# Menin-GFP interaction partners in nuclear extracts of human MV4-11 leukemia cells

MV4-11 is a human acute monocytic leukemia line that carries an MLL (KMT2A) gene rearrangement, and its fusion protein needs menin to drive leukemia. Menin fused to GFP was switched on with doxycycline, and nuclear extracts were incubated with GFP-binding beads or with plain agarose beads as a background control. Proteins enriched on the GFP beads are candidate menin partners.

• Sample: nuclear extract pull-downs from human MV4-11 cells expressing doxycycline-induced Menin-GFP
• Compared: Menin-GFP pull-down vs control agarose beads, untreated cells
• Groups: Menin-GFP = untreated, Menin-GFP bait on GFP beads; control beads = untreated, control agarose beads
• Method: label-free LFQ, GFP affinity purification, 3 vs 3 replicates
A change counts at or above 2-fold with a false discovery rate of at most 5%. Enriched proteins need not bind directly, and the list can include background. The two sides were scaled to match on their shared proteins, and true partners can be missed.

Of 948 proteins tested, 12 were enriched.

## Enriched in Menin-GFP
Symbol	Accession	Name	Fold change	Consistent replicates
PSIP1	O75475	PC4 and SFRS1-interacting protein	11x	3/3

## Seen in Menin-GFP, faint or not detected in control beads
Symbol	Accession	Description	Replicates detected
MEN1	O00255	Menin	3/3
KMT2B	Q9UMN6	Histone-lysine N-methyltransferase 2B	3/3
FHL3	Q13643	Four and a half LIM domains protein 3	3/3
JUND	P17535	Transcription factor JunD	3/3
MSRB2	Q9Y3D2	Methionine-R-sulfoxide reductase B2, mitochondrial	3/3
KMT2A	Q03164	Histone-lysine N-methyltransferase 2A	3/3
SUGP2	Q8IX01	SURP and G-patch domain-containing protein 2	3/3
DCAF11	Q8TEB1	DDB1- and CUL4-associated factor 11	3/3
DNAJB6	O75190	DnaJ homolog subfamily B member 6	3/3
DUSP11	O75319	RNA/RNP complex-1-interacting phosphatase	3/3
MRPS22	P82650	Small ribosomal subunit protein mS22	3/3

The best-known menin complex is recovered: the methyltransferases KMT2A (MLL1) and KMT2B (MLL2), together with the chromatin tether PSIP1 (LEDGF). The AP-1 transcription factor JUND is also enriched; it binds the same pocket of menin as MLL.